# MROH6, Maestro heat-like repeat-containing protein family member 6, Homo sapiens

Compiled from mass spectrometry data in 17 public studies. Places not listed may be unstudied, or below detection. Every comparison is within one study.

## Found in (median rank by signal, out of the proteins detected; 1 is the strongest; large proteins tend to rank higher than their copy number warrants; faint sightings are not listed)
- Panc 10.05 cells [#2900 of 5500 (1 study)]
- MCF10A cells [#3500 of 6800 (2 studies, 3300 to 3700)]
- jejunal enteroids [#4200 of 6700 (1 study)]
- SW480 cells [#4900 of 7800 (2 studies, 4100 to 5700)]
- LS180 cells [#6000 of 11000 (1 study)]

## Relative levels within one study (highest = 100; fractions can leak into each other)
- Panc 10.05 cells 100, AsPC-1 cells 16, HPAC cells 10, SW1990 cells 3

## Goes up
- laser-microdissected epithelial cells from human fallopian tube lesions and high-grade serous carcinoma | invasive carcinoma vs FOXJ1-negative epithelium | 3.9-fold (n=6)
- human jejunal enteroids derived from adult stem cells | apical-out suspension culture vs Matrigel culture, both in differentiation medium for 6 days | 8.2-fold (n=4)
- skin tape strips from adults with moderate-to-severe atopic dermatitis, abrocitinib arm | abrocitinib 4 weeks vs before treatment, lesional skin | 2.2-fold (n=11)

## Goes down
- human A431 epidermoid carcinoma cells | gefitinib (48 h) vs untreated, both with control siRNA | 1.5-fold (n=3)
- human A431 epidermoid carcinoma cells | gefitinib (48 h) vs untreated, both with BCL6 siRNA | 1.4-fold (n=3)
- human HCT-116 colon cancer cells | CB093 (24 h) vs DMSO | 2.7-fold (n=4)
- human LNCaP prostate cancer cells vs human RWPE-1 benign prostate epithelial cells | LNCaP prostate cancer cells vs benign RWPE-1 cells, both in MEM | quantified only in RWPE-1 MEM (n=3)
- early-stage non-small cell lung cancer tumours | squamous cell carcinoma vs adenocarcinoma | 1.5-fold (n=32)
- human MCF7 breast cancer cells | long-term estrogen-deprived (LTED) vs parental, both serum-starved and unstimulated | quantified only in parental 0 min (n=3)
- human MCF7 breast cancer cells | long-term estrogen-deprived (LTED) cells in their own estrogen-free medium vs parental cells in normal medium | quantified only in parental (n=3)
- human MCF7 breast cancer cells | tamoxifen-resistant (TAMR) cells with 4-hydroxytamoxifen vs parental cells in normal medium | quantified only in parental (n=3)
- human MCF7 breast cancer cells | long-term estrogen deprivation vs parental regular medium | 10-fold (n=3)
- human PC3 prostate cancer cells vs human RWPE-1 benign prostate epithelial cells | PC3 prostate cancer cells vs benign RWPE-1 cells, both in MEM | quantified only in RWPE-1 MEM (n=3)
- human SKBR3 cells | 10-fold excess cysteine vs complete medium (24 h) | 2.3-fold (n=3)

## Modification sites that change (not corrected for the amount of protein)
- S40 phosphorylation (A6NGR9): human DLD-1 cells | 10% serum (10 min) vs untreated | 11-fold higher (n=4)
- S700 phosphorylation (A6NGR9): human DLD-1 cells | 10% serum (10 min) vs untreated | 1.6-fold lower (n=4)
- S700 phosphorylation (A6NGR9): human HaCaT cells | 10% serum (10 min) vs untreated | 2.1-fold lower (n=4)